## Zinc finger protein 792 (ZNF792), Homo sapiens

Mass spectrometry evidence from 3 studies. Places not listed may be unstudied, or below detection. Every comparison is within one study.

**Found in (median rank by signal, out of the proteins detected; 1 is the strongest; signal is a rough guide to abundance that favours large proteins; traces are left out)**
* iPSC-derived cardiomyocytes  rank 6400 of 11000 (1 study)

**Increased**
* day 4 of differentiation vs day 0 iPSCs [human Ff-I01 iPSCs differentiated into hepatocyte-like cells in 2D culture]: 1.9× (n=2)
* day 9 of differentiation vs day 0 iPSCs [human Ff-I01 iPSCs differentiated into hepatocyte-like cells in 2D culture]: 2.2× (n=3)
* day 11 of differentiation vs day 0 iPSCs [human Ff-I01 iPSCs differentiated into hepatocyte-like cells in 2D culture]: 2.6× (n=3)
* day 13 of differentiation vs day 0 iPSCs [human Ff-I01 iPSCs differentiated into hepatocyte-like cells in 2D culture]: 2.8× (n=3)
* day 21 of differentiation vs day 0 iPSCs [human Ff-I01 iPSCs differentiated into hepatocyte-like cells in 2D culture]: 5.2× (n=3)
* temozolomide for 10 days vs untreated [human U251 glioblastoma cells under continuous temozolomide treatment]: 1.7× (n=5)
* temozolomide for 21 days vs untreated [human U251 glioblastoma cells under continuous temozolomide treatment]: 1.7× (n=5)